Sus scrofa XP_003131241.1 (galactokinase)

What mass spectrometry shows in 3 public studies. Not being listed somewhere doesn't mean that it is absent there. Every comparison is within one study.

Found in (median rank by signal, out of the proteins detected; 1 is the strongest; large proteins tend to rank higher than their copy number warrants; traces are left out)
- heart; #730 of 1700 (1 study)
- muscle satellite cells; #1100 of 2700 (1 study)
- skeletal muscle; #1300 of 2100 (1 study)